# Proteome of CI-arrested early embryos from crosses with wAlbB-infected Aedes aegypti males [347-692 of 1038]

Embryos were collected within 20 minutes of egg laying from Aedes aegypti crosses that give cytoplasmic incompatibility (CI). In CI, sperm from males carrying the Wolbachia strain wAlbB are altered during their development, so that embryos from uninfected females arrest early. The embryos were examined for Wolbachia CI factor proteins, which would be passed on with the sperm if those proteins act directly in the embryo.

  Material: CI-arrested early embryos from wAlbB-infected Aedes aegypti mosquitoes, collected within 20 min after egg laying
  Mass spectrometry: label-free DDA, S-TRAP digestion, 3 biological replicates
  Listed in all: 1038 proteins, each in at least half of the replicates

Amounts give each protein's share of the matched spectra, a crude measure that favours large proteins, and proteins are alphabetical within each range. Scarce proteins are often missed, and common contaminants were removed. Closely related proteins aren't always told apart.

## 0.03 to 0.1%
110676327 (Mitochondrial carnitine/acylcarnitine carrier protein) [A0A6I8U9P8]; 110677919 (Large ribosomal subunit protein uL15) [Q1HRP0]; 110677926 (Histone H4) [A0A6I8T3I8]; 110678193 (Uncharacterized protein) [A0A6I8TTR2]; 110678205 (Histone H4) [A0A6I8U2Q5]; 110678229 (Histone H4) [A0A6I8U625]; 110678230 (Histone H4) [A0A6I8U427]; 110678498 (Putative gamma-interferon inducible lysosomal thiol reductase) [A0A0P6IX56]; 110679834 (Ketoreductase domain-containing protein) [A0A903VVK3]; 110680330 (Rasputin) [A0A903VP71]; 110680375 (Aminopeptidase N-like N-terminal domain-containing protein) [A0A8W7J653]; 110680419 (Short-chain specific acyl-CoA dehydrogenase, mitochondrial) [A0A903VFB5]; 110680475 (Small ribosomal subunit protein uS10) [Q1HRS9]; 110680487 (K Homology domain-containing protein) [A0A903VVB9]; 110680500 (3-hydroxyisobutyryl-CoA hydrolase, mitochondrial) [A0A1S4FP05]; 110680561 (ATP synthase subunit b) [Q179J9]; 110681048 (phenylalanine 4-monooxygenase) [A0A903VE09]; 110681130 (Low molecular weight phosphotyrosine protein phosphatase) [A0A903VBT6]; 23687388 (Adenylosuccinate lyase) [A0A6I8U8L5].
23687391 (Peptidase S1 domain-containing protein) [A0A6I8U9T8]; 23687432 (A kinase anchor protein) [A0A1S4G522]; 23687449 (phenylalanine 4-monooxygenase) [Q8I901]; 23687505 (Uncharacterized protein) [A0A1S4G560]; 23687518 (Tyrosine 3-monooxygenase) [A0A1S4G5Q1]; 23687683 (Hypoxia up-regulated protein 1) [A0A1S4G5N6]; 23687788 (Eukaryotic peptide chain release factor GTP-binding subunit) [A0A6I8TQ97]; 33307558 (Cytochrome c oxidase subunit 2) [A0A1S4G7I9]; 5563646 (40S ribosomal protein S25) [Q1HRL9]; 5563654 (SUMO-activating enzyme subunit 1) [Q0C785]; 5563664 (Ubiquitin-like domain-containing protein) [Q0C7C3]; 5563686 (40S ribosomal protein S21) [Q1HR25]; 5563946 (Replication factor A protein 2) [Q16GV5]; 5564065 (DJ-1/PfpI domain-containing protein) [A0A1S4F6L9]; 5564141 (MD-2-related lipid-recognition domain-containing protein) [Q17DQ0]; 5564158 (Short-chain specific acyl-CoA dehydrogenase, mitochondrial) [A0A1S4F6S3]; 5564226 (Small ribosomal subunit protein eS17) [Q52UT2]; 5564296 (lactoylglutathione lyase) [A0A903UXR4]; 5564353 (Glycogen [starch] synthase) [Q17DG0].
5564364 (Protein farnesyltransferase/geranylgeranyltransferase type-1 subunit alpha) [A0A6I8TND9]; 5564589 (Cysteine--tRNA ligase, cytoplasmic) [A0A1S4F7D3]; 5564593 (Valine--tRNA ligase) [A0A1S4F797]; 5564603 (DNA replication licensing factor MCM4) [Q16TZ0]; 5564627 (thioredoxin-dependent peroxiredoxin) [A0A6I8U8I6]; 5564679 (Uncharacterized protein) [A0A1S4F7G0]; 5564713 (Large ribosomal subunit protein P2) [Q1HRM9]; 5565025 (Lysine--tRNA ligase) [A0A6I8TQ89]; 5565060 (ADP-ribosylation factor) [A0A6I8U3S3]; 5565077 (Methionine--tRNA ligase, cytoplasmic) [A0A1S4G2P1]; 5565318 (26S proteasome regulatory complex subunit RPN11) [Q1HQQ2]; 5565372 (Enoyl-CoA delta isomerase 1, mitochondrial) [A0A1S4F8J4]; 5565513 (glycogenin glucosyltransferase) [A0A903UYK4]; 5565604 (Strictosidine synthase conserved region domain-containing protein) [Q17BR0]; 5565637 (26S proteasome non-ATPase regulatory subunit 13) [A0A1S4G385]; 5565701 (Cytochrome c oxidase subunit 5A, mitochondrial) [Q1HRJ0]; 5565839 (Large ribosomal subunit protein P1) [Q17BC2]; 5565854 (serine--tRNA ligase) [Q17BB4]; 5566087 (DNAJ chaperone) [Q1HR50].
5566236 (Uncharacterized protein) [A0A6I8TBV7]; 5566668 (Succinate--CoA ligase) [A0A6I8T860]; 5566725 (UTP--glucose-1-phosphate uridylyltransferase) [A0A1S4FB16]; 5566973 (Glycine--tRNA ligase) [A0A6I8TCP4]; 5567009 (Alpha-mannosidase) [A0A1S4FBS2]; 5567071 (Bifunctional glutamate/proline--tRNA ligase) [A0A6I8U6N0]; 5567109 (MI domain-containing protein) [A0A1S4FBU7]; 5567153 (Uncharacterized protein) [A0A6I8TCX0]; 5567181 (EB domain-containing protein) [Q17MZ3]; 5567351 (Disease resistance R13L4/SHOC-2-like LRR domain-containing protein) [A0A6I8TZ05]; 5567421 (Uncharacterized protein) [Q177P1]; 5567446 (Gelsolin-like domain-containing protein) [A0A1S4FCK2]; 5567454 (Uncharacterized protein) [A0A1S4EXB5]; 5567565 (Uncharacterized protein) [A0A6I8TC53]; 5567581 (Proteasome subunit beta) [Q177C2]; 5567637 (Uncharacterized protein) [A0A1S4FCV9]; 5567850 (DNA replication licensing factor MCM7) [Q17ML5]; 5567939 (Uncharacterized protein) [A0A6I8TCV0]; 5567972 (leucine--tRNA ligase) [A0A1S4FDN6].
5568261 (Uroporphyrinogen decarboxylase) [A0A1S4FEA2]; 5568465 (Small ribosomal subunit protein eS28) [Q1HR28]; 5568472 (ATP-dependent 6-phosphofructokinase) [A0A6I8TDP2]; 5568669 (DNA replication licensing factor MCM2) [A0A1S4FFD5]; 5568784 (Peroxiredoxin-5) [Q173J1]; 5568788 (AAA+ ATPase domain-containing protein) [A0A6I8TE48]; 5569097 (Uncharacterized protein) [Q172K4]; 5569281 (Electron transfer flavoprotein-ubiquinone oxidoreductase) [A0A0P6J107]; 5569333 (Short/branched chain specific acyl-CoA dehydrogenase, mitochondrial) [Q171S4]; 5569531 (60S ribosomal protein L21) [Q1HRN4]; 5569575 (Serpin domain-containing protein) [Q0IEW3]; 5569712 (Tudor domain-containing protein) [A0A6I8TMY9]; 5569745 (peptidylprolyl isomerase) [Q1HR83]; 5569859 (glutathione transferase) [Q170C6]; 5569899 (Uncharacterized protein) [A0A6I8TAH2]; 5570018 (arginine--tRNA ligase) [A0A1S4EV92]; 5570050 (Eukaryotic translation initiation factor 5) [Q17PW1]; 5570055 (NIPSNAP domain-containing protein) [A0A1S4EV42]; 5570107 (Uncharacterized protein) [Q16ZS3].
5570232 (Ketoreductase domain-containing protein) [A0A1S4FIL2]; 5570480 (Uncharacterized protein) [Q17LC2]; 5570735 (Elongation factor Tu) [Q16YK5]; 5571011 (Transcriptional coactivator p15 (PC4) C-terminal domain-containing protein) [Q16XW9]; 5571045 (Uncharacterized protein) [Q16XT2]; 5571153 (Uncharacterized protein) [Q16XK1]; 5571208 (Xaa-Pro dipeptidase) [A0A1S4FKR6]; 5571429 (Uncharacterized protein) [Q16WX6]; 5571789 (RAB family GTPase) [Q1HQR4]; 5571804 (3-hydroxyacyl-CoA dehydrogenase type-2) [A0A1S4FM01]; 5571882 (Uncharacterized protein) [A0A1S4FVQ5]; 5571920 (C2H2-type domain-containing protein) [A0A6I8THG1]; 5571983 (hydroxyacylglutathione hydrolase) [A0A6I8U786]; 5572193 (Receptor expression-enhancing protein) [A0A8W7HWF4]; 5572759 (Cytochrome b5) [A0A1S4FP08]; 5572786 (Glutamine synthetase) [A0A8W7H4M6]; 5572843 (Uncharacterized protein) [Q16U05]; 5572867 (Proteasome subunit alpha type) [Q16TY4]; 5572931 (Uncharacterized protein) [J9EAN8].
5573015 (eIF-4F 25 kDa subunit) [Q17JP1]; 5573217 (40S ribosomal protein S12) [Q1HRM3]; 5573319 (Uncharacterized protein) [Q16T24]; 5573395 (Mitochondrial-processing peptidase subunit alpha) [Q17JE4]; 5573411 (histidine--tRNA ligase) [Q17JC2]; 5573413 (40S ribosomal protein S10) [Q1HR41]; 5573753 (26S proteasome regulatory subunit 7, psd7) [Q17PP0]; 5573830 (Mitochondrial ATP synthase F chain) [Q1HRJ7]; 5574030 (Uncharacterized protein) [A0A1S4FRI7]; 5574054 (ADP/ATP translocase) [A0A903UML3]; 5574074 (Dipeptidyl-peptidase) [A0A6I8TQM8]; 5574100 (COP9 signalosome complex subunit 3) [Q17IR8]; 5574112 (GTP cyclohydrolase 1) [A0A6I8T529]; 5574159 (Ubiquitin carboxyl-terminal hydrolase) [A0A8W7I135]; 5574220 (long-chain-fatty-acid--CoA ligase) [A0A6I8TDH3]; 5574516 (Phosphate carrier protein, mitochondrial) [Q16QS3]; 5574598 (DNA damage-binding protein 1) [A0A1S4F1P1]; 5574745 (116 kDa U5 small nuclear ribonucleoprotein component) [Q16Q70]; 5574782 (FACT complex subunit SSRP1) [Q0IEB2].
5574783 (Nucleosome-binding factor SPN POB3 subunit) [Q1HR93]; 5574870 (Dynein light chain) [A0A6I8TMM2]; 5574976 (Thioredoxin domain-containing protein) [A0A1S4F1W0]; 5574977 (ATP synthase F(1) complex subunit delta, mitochondrial) [A0A1S4F1X8]; 5574978 (Serine hydroxymethyltransferase) [A0A1S4F1Y3]; 5575105 (40S ribosomal protein S15) [Q16PF7]; 5575114 (AAA+ ATPase domain-containing protein) [Q16PE8]; 5575223 (Succinate dehydrogenase [ubiquinone] flavoprotein subunit, mitochondrial) [A0A6I8TJS2]; 5575242 (Uncharacterized protein) [Q16PA5]; 5575273 (Eukaryotic peptide chain release factor subunit 1) [Q16P70]; 5575417 (DNA replication licensing factor MCM3) [A0A1S4FUM8]; 5575718 (Vacuolar ATP synthase subunit E) [Q1HQT6]; 5575764 (Serpin domain-containing protein) [A0A1S4F2N4]; 5575951 (Macro domain-containing protein) [A0A8W7GZ20]; 5576046 (Transcription factor BTF3) [Q1HRK3]; 5576119 (DNA replication licensing factor MCM5) [Q17H38]; 5576333 (isoleucine--tRNA ligase) [A0A1S4EVP9]; 5576483 (4a-hydroxytetrahydrobiopterin dehydratase) [A0A1S4F318]; 5576501 (NADH-ubiquinone oxidoreductase 75 kDa subunit, mitochondrial) [A0A1S4FWT8].
5576653 (Small ribosomal subunit protein uS12) [Q1HRM5]; 5576744 (Ribosomal protein L19) [Q1HR74]; 5577026 (NADH dehydrogenase [ubiquinone] 1 alpha subcomplex subunit 10, mitochondrial) [Q1HQV6]; 5577046 (Uncharacterized protein) [A0A6I8U4R8]; 5577061 (E2 ubiquitin-conjugating enzyme) [Q1HR02]; 5577094 (Rho GDP dissociation inhibitor) [Q1HQJ5]; 5577113 (Uncharacterized protein) [A0A903UFM1]; 5577193 (FK506-binding protein) [A0A903UV80]; 5577289 (Uncharacterized protein) [Q16K17]; 5577406 (Methyltransferase domain-containing protein) [A0A903TVV9]; 5577483 (Proteasome subunit beta) [A0A1S4FYT3]; 5577499 (inorganic diphosphatase) [A0A1S4F3X2]; 5577808 (Dephospho-CoA kinase domain-containing protein) [Q16JB1]; 5577984 (Glutamine synthetase) [Q16J32]; 5578018 (Uncharacterized protein) [A0A6I8T7Y1]; 5578121 (Proteasome subunit beta) [Q17FD3]; 5578206 (Peptidyl-prolyl cis-trans isomerase) [Q17FA3]; 5578276 (Uncharacterized protein) [Q17F70]; 5578368 (Large ribosomal subunit protein P1) [Q1HRP7].
5578467 (Histone H4) [A0A903VI98]; 5578471 (Histone H4) [A0A903VQ90]; 5578499 (Histone H4) [Q16IE4]; 5578659 (Fascin domain-containing protein) [A0A6I8TNE6]; 5578729 (Uncharacterized protein) [A0A6I8TFU0]; 5578927 (Nucleoplasmin core domain-containing protein) [Q0IG01]; 5579111 (Eukaryotic translation initiation factor 5A) [Q1HRN6]; 5579259 (C-factor) [A0A903UZQ4]; 5579328 (Dolichyl-diphosphooligosaccharide--protein glycosyltransferase subunit 2) [A0A6I8U2B5]; 5579809 (Rasputin) [A0A6I8TB87]; 5579810 (RRM domain-containing protein) [A0A903U3W1]; 5579902 (Tyrosine--tRNA ligase) [A0A1S4EXQ5]; 5580074 (5-formyltetrahydrofolate cyclo-ligase) [A0A6I8T510]; 5580157 (glutamine--tRNA ligase) [Q16Q55]; 5580239 (Calmodulin) [Q1HQX3]; 5580325 (Serine/threonine-protein phosphatase) [Q16K96]; 5580330 (Dolichyl-diphosphooligosaccharide--protein glycosyltransferase subunit 1) [Q16K94]; A0A1S4F0I0 (Bacteria-responsive protein 1); AAEL004347 (Eukaryotic translation initiation factor 3 subunit M) [Q17D30].
AAEL006169 (Lysosomal aspartic protease) [Q03168]; AAEL007945 (Eukaryotic translation initiation factor 3 subunit H) [Q170C2]; AAEL009617 (Eukaryotic translation initiation factor 3 subunit L) [Q16FL6]; AAEL013144 (Eukaryotic translation initiation factor 3 subunit I) [Q16K15]; COII (Cytochrome c oxidase subunit 2) [P50692]; GS2 (Glutamine synthetase) [Q2KQ97]; ProPO1 (Prophenoloxidase) [Q9GYW1]; Q1HRL7 (Odorant-binding protein 22); RpL23-A (Large ribosomal subunit protein uL14) [Q9GNE2]; RpL31 (Large ribosomal subunit protein eL31) [Q9GN74]; RpS11 (Small ribosomal subunit protein uS17) [Q9GSB1]; RpS14 (Small ribosomal subunit protein uS11) [Q1HR24]; UGP (UTP--glucose-1-phosphate uridylyltransferase) [Q58I82].

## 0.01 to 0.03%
110674007 (Uncharacterized protein) [Q171F3]; 110675187 (Uncharacterized protein) [A0A6I8U6B5]; 110675521 (Replication factor C subunit 2) [A0A903VC76]; 110676045 (40S ribosomal protein S27) [Q1HR58]; 110676106 (Tubulin alpha chain) [A0A6I8U432]; 110676734 (Histone H2B) [Q17ES2]; 110677685 (40S ribosomal protein S21) [A0A6I8TR66]; 110677835 (FAM20 C-terminal domain-containing protein) [A0A6I8U0S5]; 110677874 (Histone H4) [A0A6I8U0H3]; 110677952 (Isocitrate dehydrogenase) [A0A6I8U913]; 110678200 (Histone H2B) [A0A6I8U596]; 110678220 (Histone H2B) [A0A6I8U2X1]; 110678228 (Histone H2B) [A0A6I8TZ11]; 110678246 (Histone H2B) [A0A6I8TQE6]; 110678259 (Histone H2B) [A0A6I8TU89]; 110678280 (Uncharacterized protein) [A0A6I8U9Z5]; 110678294 (Histone H2B) [A0A8W7J1A3]; 110678485 (Cytochrome b5 heme-binding domain-containing protein) [Q17CQ6]; 110679356 (Histone H2B) [A0A6I8U4M3]; 110680303 (PABS domain-containing protein) [A0A903VGG2]; 110680429 (Phosphoribosylamine--glycine ligase) [A0A903VNM7]; 110680720 (Histone H2B) [A0A903VNM4]; 110680974 (Histone H2B) [A0A903VQD3]; 110680987 (Histone H2B) [A0A903VE35]; 110681032 (Uncharacterized protein) [A0A903VB67]; 110681042 (Uncharacterized protein) [A0A903VPJ5]; 110681498 (Eukaryotic translation initiation factor 3 subunit D) [A0A6R8H194].
23687901 (K Homology domain-containing protein) [J9HJK5]; 5563592 (60S ribosomal protein L36) [Q1HR17]; 5563882 (6-phosphogluconolactonase) [Q16H01]; 5564232 (E2 ubiquitin-conjugating enzyme) [A0A903VGM6]; 5564317 (26S proteasome non-ATPase regulatory subunit 4) [A0A903TM14]; 5564319 (Uncharacterized protein) [Q17NU0]; 5564516 (ATP synthase F1 subunit epsilon) [Q17D81]; 5564684 (Uncharacterized protein) [A0A6I8T727]; 5564694 (Uncharacterized protein) [A0A6I8U8Z2]; 5564871 (AP-2 complex subunit alpha) [Q17CP2]; 5564895 (UBC core domain-containing protein) [A0A903UY91]; 5564972 (Translocon Sec61/SecY plug domain-containing protein) [Q17CM3]; 5565624 (40S ribosomal protein S24) [Q8WQK7]; 5565989 (Prostaglandin reductase 1) [A0A6I8TTQ9]; 5566470 (Annexin) [A0A1S4FAR7]; 5566654 (NADH:ubiquinone oxidoreductase NDUFV2/24 kDa subunit) [Q1HRL6]; 5566689 (Uncharacterized protein) [Q179N3]; 5567023 (Rhodanese domain-containing protein) [A0A1S4FBL6]; 5567037 (Malic enzyme) [A0A1S4FBM2]; 5567160 (EF-hand domain-containing protein) [Q0IFB0]; 5567423 (Phosphoglycerate mutase) [Q177P3]; 5567448 (Uncharacterized protein) [Q177M1]; 5567463 (Ubiquitin-like-conjugating enzyme ATG3) [Q17MR1]; 5567537 (Mitochondrial import inner membrane translocase subunit TIM50) [Q177F9]; 5567616 (Strictosidine synthase conserved region domain-containing protein) [A0A6I8TCJ9]; 5567851 (Domon domain of stromal cell-derived receptor 2) [A0A903U755]; 5568018 (S-(hydroxymethyl)glutathione dehydrogenase) [A0A6I8TCP9].
5568028 (S-(hydroxymethyl)glutathione dehydrogenase) [A0A903U7P6]; 5568078 (ATP synthase subunit) [Q1HR38]; 5568081 (V-type proton ATPase subunit H) [Q0IF50]; 5568234 (Uncharacterized protein) [A0A1S4FEB8]; 5568296 (Ubiquitin-conjugating enzyme E2 C) [Q174Z9]; 5568413 (Uncharacterized protein) [A0A1S4FEN5]; 5568658 (Uncharacterized protein) [Q173U9]; 5568880 (V-type proton ATPase subunit G) [Q173D4]; 5569497 (NADH dehydrogenase [ubiquinone] flavoprotein 1, mitochondrial) [Q1HR11]; 5569521 (Uncharacterized protein) [Q171B3]; 5569670 (Small ribosomal subunit protein uS14) [Q1HRA1]; 5569705 (Uncharacterized protein) [A0A1S4FI06]; 5569787 (Eukaryotic translation initiation factor 4 gamma 2) [A0A6I8U255]; 5569868 (Citrate transporter-like domain-containing protein) [A0A6I8TAG8]; 5570318 (RNA-binding protein musashi/mRNA cleavage and polyadenylation factor I complex subunit HRP1) [Q1HR40]; 5571006 (RNA helicase) [Q16XX4]; 5571484 (U2A'/phosphoprotein 32 family A C-terminal domain-containing protein) [A0A6I8T5M5]; 5571587 (MoaB/Mog domain-containing protein) [A0A6I8TBR3]; 5571658 (HTH OST-type domain-containing protein) [A0A1S4EZL5]; 5571735 (Mitochondrial cytochrome c oxidase subunit VIC) [Q1HQE0]; 5571785 (Uncharacterized protein) [A0A6I8TJ68]; 5571894 (Bifunctional lysine-specific demethylase and histidyl-hydroxylase) [A0A6I8THQ0]; 5572023 (VOC domain-containing protein) [Q17PU4]; 5572148 (Lipocalin/cytosolic fatty-acid binding domain-containing protein) [A0A1S4FMR0]; 5572347 (Uncharacterized protein) [Q16V02]; 5572374 (Uncharacterized protein) [A0A1S4FNP6]; 5572383 (NTF2-related export protein) [Q6Q9G0].
5572386 (Ubiquitin-conjugating enzyme E21) [Q1HR94]; 5572643 (COP9 signalosome complex subunit 4) [Q17K03]; 5572671 (GMP synthase (glutamine-hydrolyzing)) [A0A6I8T5M0]; 5572732 (Uncharacterized protein) [Q16U72]; 5572853 (Uncharacterized protein) [A0A6I8TKE8]; 5572947 (Uncharacterized protein) [Q16TQ1]; 5573178 (Uncharacterized protein) [A0A6I8T5U6]; 5573407 (UV excision repair protein RAD23) [A0A1S4F0L4]; 5573452 (Ubiquitin carboxyl-terminal hydrolase) [A0A1S4FQW4]; 5573466 (Ribulose-phosphate 3-epimerase) [A0A1S4FQG0]; 5573731 (Heat shock protein 83) [Q17PR3]; 5573790 (Translocon Sec61/SecY plug domain-containing protein) [Q16S36]; 5573863 (Lysosome-associated membrane glycoprotein 5) [Q16RY7]; 5573976 (Isopropylmalate dehydrogenase-like domain-containing protein) [Q0IED1]; 5574167 (ABC transporter domain-containing protein) [Q16RE9]; 5574665 (Uridine 5'-monophosphate synthase) [A0A1S4FSU7]; 5575109 (AP complex subunit beta) [A0A6I8TL81]; 5575111 (Carboxypeptidase Q) [A0A1S4FU78]; 5575445 (Uncharacterized protein) [Q17HL5]; 5575450 (60S ribosomal protein L36) [Q17HK5]; 5575492 (Cytochrome c domain-containing protein) [Q16NS5]; 5575496 (FACT complex subunit) [A0A903VT60]; 5575512 (Uncharacterized protein) [Q16NR0]; 5575715 (Elongation initiation factor 5C) [Q1HR52]; 5575986 (Dihydrolipoyllysine-residue succinyltransferase component of 2-oxoglutarate dehydrogenase complex, mitochondrial) [A0A6I8T705]; 5576044 (LRRK2 ARM repeat domain-containing protein) [A0A6I8TNN7]; 5576095 (FAM20 C-terminal domain-containing protein) [Q17H62].
5576100 (26S proteasome non-ATPase regulatory subunit 8) [Q1HQV1]; 5576204 (Uncharacterized protein) [Q16M75]; 5576353 (Mitochondrial NADH dehydrogenase (Ubiquinone) 1 alpha subcomplex) [Q1HRJ5]; 5576406 (Histone H2A) [Q16LW9]; 5577280 (6-phosphofructo-2-kinase domain-containing protein) [A0A6I8TPQ4]; 5577403 (Low molecular weight phosphotyrosine protein phosphatase) [A0A1S4F474]; 5577461 (Ubiquitin carboxyl-terminal hydrolase 47) [A0A6I8TNG6]; 5577462 (Triokinase/FMN cyclase) [A0A1S4FYQ8]; 5577509 (Uncharacterized protein) [Q17G46]; 5577545 (MIF4G domain-containing protein) [Q16JP6]; 5577687 (Translocon-associated protein subunit delta) [Q16JI4]; 5577816 (polo kinase) [Q16JA1]; 5577917 (PPM-type phosphatase domain-containing protein) [A0A8W7H9M5]; 5578064 (Tyrosinase copper-binding domain-containing protein) [A0A1S4FZE7]; 5578144 (tryptophan--tRNA ligase) [A0A1S4FZG6]; 5578301 (Ras-related protein Rab-35) [A0A1S4FZL3]; 5578788 (Histone H2B) [Q17ER2]; 5578926 (Acetyl-CoA hydrolase) [Q0IG02]; 5578955 (Serpin domain-containing protein) [A0A6I8TNI2]; 5579078 (Histone H2B) [A0A903VHT8]; 5579206 (Serine/threonine-protein phosphatase 2A 55 kDa regulatory subunit B) [A0A6I8TW01]; 5579227 (Thioredoxin domain-containing protein 17) [A0A903UWW6]; 5579263 (Ubiquitin-conjugating enzyme E2) [Q1HR39]; 5579885 (S-formylglutathione hydrolase) [Q17MG9]; 5580058 (Ras-related protein Rab-10) [Q17J36]; A0A6E8PJ57 (Uncharacterized protein); A0A6E8PLC3 (Uncharacterized protein).
A0A6E8PLD3 (Dehydrogenase); AAEL002874 (NAD(P)H-hydrate epimerase) [Q17GW6]; AAEL006115 (Eukaryotic translation initiation factor 3 subunit K) [Q177J8]; AAEL009382 (Bifunctional lysine-specific demethylase and histidyl-hydroxylase NO66) [Q16W06]; eIF3-S6 (Eukaryotic translation initiation factor 3 subunit E) [Q1HQY6]; eIF3-S7 (Eukaryotic translation initiation factor 3 subunit D) [Q16UF8]; pxt (Chorion peroxidase) [P82600]; RpL17 (Large ribosomal subunit protein uL22) [Q1HR65].